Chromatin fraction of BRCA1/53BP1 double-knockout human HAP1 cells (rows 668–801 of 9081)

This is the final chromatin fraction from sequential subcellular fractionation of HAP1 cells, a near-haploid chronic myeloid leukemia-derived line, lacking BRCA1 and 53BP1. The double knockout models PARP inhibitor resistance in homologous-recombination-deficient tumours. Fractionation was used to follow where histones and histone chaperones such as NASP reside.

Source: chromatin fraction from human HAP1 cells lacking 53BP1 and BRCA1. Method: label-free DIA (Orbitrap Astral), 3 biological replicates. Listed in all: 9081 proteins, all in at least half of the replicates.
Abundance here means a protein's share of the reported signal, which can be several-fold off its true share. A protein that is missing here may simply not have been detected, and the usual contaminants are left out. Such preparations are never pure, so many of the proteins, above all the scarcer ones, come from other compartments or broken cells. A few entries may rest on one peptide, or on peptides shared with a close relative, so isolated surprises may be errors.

Gene name,Protein name,Amount (%),Detected in,Annotated in
MDH1,"Malate dehydrogenase, cytoplasmic",0.021,3/3,cytoplasm and cytosol
TMED7,Transmembrane emp24 domain-containing protein 7,0.02,3/3,endoplasmic reticulum and Golgi
RPS6,Small ribosomal subunit protein eS6,0.02,3/3,cytoplasm and nucleus
EIF3D,Eukaryotic translation initiation factor 3 subunit D,0.02,3/3,cytoplasm
G3BP2,Ras GTPase-activating protein-binding protein 2,0.02,3/3,cytoplasm and stress granule
DDB1,DNA damage-binding protein 1,0.02,3/3,cytoplasm and nucleus
NDUFB10,NADH dehydrogenase [ubiquinone] 1 beta subcomplex subunit 10,0.02,3/3,mitochondrion
TMA7/TMA7B,Translation machinery-associated protein 7,0.02,3/3,
TM9SF4,Transmembrane 9 superfamily member 4,0.02,3/3,membrane and Golgi
CIRBP,Cold-inducible RNA-binding protein,0.02,3/3,nucleus and nucleoplasm
RPL13,Large ribosomal subunit protein eL13,0.02,3/3,cytoplasm
HDGFL2,Hepatoma-derived growth factor-related protein 2,0.02,3/3,nucleus and cytoplasm
STMN1/STMN2,Stathmin,0.02,3/3,cytoplasm and cytoskeleton
ALDH1B1,"Aldehyde dehydrogenase X, mitochondrial",0.02,3/3,mitochondrion
TLK2,Serine/threonine-protein kinase tousled-like 2,0.02,3/3,nucleus and nucleoplasm
PPIH,Peptidyl-prolyl cis-trans isomerase H,0.02,3/3,nucleus and cytoplasm
CAPZB,F-actin-capping protein subunit beta,0.02,3/3,cytoplasm and cytoskeleton
MBD3,Methyl-CpG-binding domain protein 3,0.02,3/3,nucleus and chromosome
MAPRE1,Microtubule-associated protein RP/EB family member 1,0.02,3/3,cytoplasm and cytoskeleton
SLIRP,"SRA stem-loop-interacting RNA-binding protein, mitochondrial",0.02,3/3,mitochondrion and nucleus
GLO1,Lactoylglutathione lyase,0.02,3/3,
TWF2,Twinfilin-2,0.02,3/3,cytoplasm and cytoskeleton
RPS10,Small ribosomal subunit protein eS10,0.02,3/3,cytoplasm and nucleus
EWSR1,RNA-binding protein EWS,0.02,3/3,nucleus and cytoplasm
RPL5,Large ribosomal subunit protein uL18,0.02,3/3,cytoplasm and nucleus
MRPS26,Small ribosomal subunit protein mS26,0.02,3/3,mitochondrion
GORASP2,Golgi reassembly-stacking protein 2,0.02,3/3,Golgi and endoplasmic reticulum
SF3B4,Splicing factor 3B subunit 4,0.02,3/3,nucleus
POLR2H,"DNA-directed RNA polymerases I, II, and III subunit RPABC3",0.02,3/3,nucleus and nucleolus
TFAM,"Transcription factor A, mitochondrial",0.02,3/3,mitochondrion
NUP62,Nuclear pore glycoprotein p62,0.02,3/3,nucleus and nuclear pore complex
EIF3I,Eukaryotic translation initiation factor 3 subunit I,0.02,3/3,cytoplasm
ARPC4,Actin-related protein 2/3 complex subunit 4,0.02,3/3,cytoplasm and cytoskeleton
FKBP4,Peptidyl-prolyl cis-trans isomerase FKBP4,0.02,3/3,cytoplasm and cytosol
UBQLN2/UBQLN4/UBQLN1,Ubiquilin-2,0.02,3/3,cytoplasm and nucleus
ASAP1,"Arf-GAP with SH3 domain, ANK repeat and PH domain-containing protein 1",0.02,3/3,cytoplasm and membrane
PSMD2,26S proteasome non-ATPase regulatory subunit 2,0.02,3/3,
TUBB4B,Tubulin beta-4B chain,0.02,3/3,cytoplasm and cytoskeleton
RRBP1,Ribosome-binding protein 1,0.02,3/3,endoplasmic reticulum
MTREX,Exosome RNA helicase MTR4,0.02,3/3,nucleus and nucleoplasm
CDK1,Cyclin-dependent kinase 1,0.02,3/3,nucleus and cytoplasm
SUPT5H,Transcription elongation factor SPT5,0.02,3/3,nucleus
ADNP,Activity-dependent neuroprotector homeobox protein,0.02,3/3,nucleus and chromosome
RAB6A/RAB6B/RAB39A,Ras-related protein Rab-6A,0.02,3/3,Golgi and cytoplasmic vesicle
PSMA3,Proteasome subunit alpha type-3,0.02,3/3,cytoplasm and nucleus
RCN2,Reticulocalbin-2,0.019,3/3,endoplasmic reticulum
H1-10,Histone H1.10,0.019,3/3,nucleus and chromosome
LSM6,U6 snRNA-associated Sm-like protein LSm6,0.019,3/3,cytoplasm and nucleus
MGA,MAX gene-associated protein,0.019,3/3,nucleus
CD47,Leukocyte surface antigen CD47,0.019,3/3,cell membrane
UQCRC1,"Cytochrome b-c1 complex subunit 1, mitochondrial",0.019,3/3,mitochondrion
RRAS2,Ras-related protein R-Ras2,0.019,3/3,cell membrane and Golgi
STT3B,Dolichyl-diphosphooligosaccharide--protein glycosyltransferase subunit STT3B,0.019,3/3,endoplasmic reticulum
PSAT1,Phosphoserine aminotransferase,0.019,3/3,
SMNDC1,Survival of motor neuron-related-splicing factor 30,0.019,3/3,nucleus and cajal body
GTF2I,General transcription factor II-I,0.019,3/3,cytoplasm and nucleus
TLN1,Talin-1,0.019,3/3,cell projection and ruffle membrane
EIF4G1,Eukaryotic translation initiation factor 4 gamma 1,0.019,3/3,cytoplasm and nucleus
SCD,Stearoyl-CoA desaturase,0.019,3/3,endoplasmic reticulum
ETF1,Eukaryotic peptide chain release factor subunit 1,0.019,3/3,cytoplasm
NCBP2,Nuclear cap-binding protein subunit 2,0.019,3/3,nucleus and cytoplasm
HSP90AB2P,Putative heat shock protein HSP 90-beta 2,0.019,2/3,cytoplasm
RCC2,Protein RCC2,0.019,3/3,nucleus and nucleolus
ARL8A/ARL8B,ADP-ribosylation factor-like protein 8A,0.019,3/3,late endosome membrane and lysosome
SCAMP2,Secretory carrier-associated membrane protein 2,0.019,3/3,Golgi and recycling endosome membrane
CPSF6,Cleavage and polyadenylation specificity factor subunit 6,0.019,3/3,nucleus and nucleoplasm
PODXL,Podocalyxin,0.019,3/3,apical cell membrane and cell projection
MTHFD1L,"Monofunctional C1-tetrahydrofolate synthase, mitochondrial",0.019,3/3,mitochondrion
IPO7,Importin-7,0.019,3/3,cytoplasm and nucleus
SAFB2,Scaffold attachment factor B2,0.019,3/3,cytoplasm and nucleus
BUB3,Mitotic checkpoint protein BUB3,0.019,3/3,nucleus and chromosome
SDHA,"Succinate dehydrogenase [ubiquinone] flavoprotein subunit, mitochondrial",0.019,3/3,mitochondrion
ALDOC/ALDOA,Fructose-bisphosphate aldolase C,0.019,3/3,
GATAD2A/GATAD2B,Transcriptional repressor p66-alpha,0.019,3/3,nucleus and chromosome
HIBCH,"3-hydroxyisobutyryl-CoA hydrolase, mitochondrial",0.019,3/3,mitochondrion
TIMM44,Mitochondrial import inner membrane translocase subunit TIM44,0.019,3/3,mitochondrion
TMEM33,Transmembrane protein 33,0.019,3/3,endoplasmic reticulum and melanosome
PGRMC2,Membrane-associated progesterone receptor component 2,0.018,3/3,membrane and nucleus
PRPF4,U4/U6 small nuclear ribonucleoprotein Prp4,0.018,3/3,nucleus
ARPC2,Actin-related protein 2/3 complex subunit 2,0.018,3/3,cytoplasm and cytoskeleton
BAX,Apoptosis regulator BAX,0.018,3/3,mitochondrion and cytoplasm
TMEM109,Voltage-gated monoatomic cation channel TMEM109,0.018,3/3,nucleus and endoplasmic reticulum
HAT1,Histone acetyltransferase type B catalytic subunit,0.018,3/3,nucleus and mitochondrion
CRMP1/DPYSL2,Dihydropyrimidinase-related protein 1,0.018,3/3,cytoplasm and cytoskeleton
KTN1,Kinectin,0.018,3/3,endoplasmic reticulum
SRSF11,Serine/arginine-rich splicing factor 11,0.018,3/3,nucleus
PPIF,"Peptidyl-prolyl cis-trans isomerase F, mitochondrial",0.018,3/3,mitochondrion
TJP1,Tight junction protein 1,0.018,3/3,cell membrane and cell junction
CYCS,Cytochrome c,0.018,3/3,mitochondrion
PUM3,Pumilio homolog 3,0.018,3/3,nucleus and nucleolus
KPNA3,Importin subunit alpha-4,0.018,3/3,cytoplasm and nucleus
RACK1,Small ribosomal subunit protein RACK1,0.018,3/3,cell membrane and cytoplasm
CHAF1B,Chromatin assembly factor 1 subunit B,0.018,3/3,nucleus and cytoplasm
IQGAP1,Ras GTPase-activating-like protein IQGAP1,0.018,3/3,cell membrane and nucleus
HPRT1,Hypoxanthine-guanine phosphoribosyltransferase,0.018,3/3,cytoplasm
VCL,Vinculin,0.018,3/3,cell membrane and cell junction
PIN1,Peptidyl-prolyl cis-trans isomerase NIMA-interacting 1,0.018,3/3,nucleus and cytoplasm
COPG1,Coatomer subunit gamma-1,0.018,3/3,cytoplasm and Golgi
EPB41L3,Band 4.1-like protein 3,0.018,3/3,cytoplasm and cytoskeleton
NNT,"NAD(P) transhydrogenase, mitochondrial",0.018,3/3,mitochondrion
GSPT2,Eukaryotic peptide chain release factor GTP-binding subunit ERF3B,0.018,3/3,cytoplasm
ECH1,"Delta(3,5)-Delta(2,4)-dienoyl-CoA isomerase, mitochondrial",0.018,3/3,mitochondrion and peroxisome
GRSF1,G-rich sequence factor 1,0.018,3/3,mitochondrion and cytoplasm
EPB41,Protein 4.1,0.018,3/3,cytoplasm and cytoskeleton
POLD1,DNA polymerase delta catalytic subunit,0.018,3/3,nucleus
RARS1,"Arginine--tRNA ligase, cytoplasmic",0.018,3/3,cytoplasm and cytosol
PSMB1,Proteasome subunit beta type-1,0.018,3/3,cytoplasm and nucleus
NUP205,Nuclear pore complex protein Nup205,0.018,3/3,nucleus and nuclear pore complex
USP7,Ubiquitin carboxyl-terminal hydrolase 7,0.018,3/3,nucleus and cytoplasm
SART1,U4/U6.U5 tri-snRNP-associated protein 1,0.018,3/3,nucleus
EIF2AK4,eIF-2-alpha kinase GCN2,0.018,3/3,cytoplasm
ACTR3,Actin-related protein 3,0.018,3/3,cytoplasm and cytoskeleton
FABP5,Fatty acid-binding protein 5,0.018,3/3,cytoplasm and nucleus
PRDX5,"Peroxiredoxin-5, mitochondrial",0.018,3/3,mitochondrion and cytoplasm
UBE2L3/UBE2L5,Ubiquitin-conjugating enzyme E2 L3,0.018,3/3,nucleus and cytoplasm
LSM2,U6 snRNA-associated Sm-like protein LSm2,0.018,3/3,nucleus
TUBB2A/TUBB2B,Tubulin beta-2A chain,0.018,3/3,cytoplasm and cytoskeleton
FXR2/FMR1,RNA-binding protein FXR2,0.018,3/3,cytoplasm and cytoplasmic ribonucleoprotein granule
POLR2F,"DNA-directed RNA polymerases I, II, and III subunit RPABC2",0.018,3/3,nucleus and nucleolus
LIN7C/LIN7A,Protein lin-7 homolog C,0.018,3/3,cell membrane and basolateral cell membrane
PSMD3,26S proteasome non-ATPase regulatory subunit 3,0.018,3/3,
UTP14A,U3 small nucleolar RNA-associated protein 14 homolog A,0.018,3/3,nucleus and nucleolus
PSMC6,26S proteasome regulatory subunit 10B,0.018,3/3,cytoplasm and nucleus
ACTR2,Actin-related protein 2,0.017,3/3,cytoplasm and cytoskeleton
TCOF1,Treacle protein,0.017,3/3,nucleus and nucleolus
BCCIP,BRCA2 and CDKN1A-interacting protein,0.017,3/3,nucleus and cytoplasm
CYB5B,Cytochrome b5 type B,0.017,3/3,mitochondrion
ERLIN2,Erlin-2,0.017,3/3,endoplasmic reticulum
PSMC5,26S proteasome regulatory subunit 8,0.017,3/3,cytoplasm and nucleus
BCAP31,B-cell receptor-associated protein 31,0.017,3/3,endoplasmic reticulum
RAC3/RAC2/RAC1,Ras-related C3 botulinum toxin substrate 3,0.017,3/3,cytoplasm and endomembrane system
EIF4H,Eukaryotic translation initiation factor 4H,0.017,3/3,cytoplasm and perinuclear region
CDC42,Cell division control protein 42 homolog,0.017,3/3,cell membrane and cytoplasm
NUDC,Nuclear migration protein nudC,0.017,3/3,cytoplasm and cytoskeleton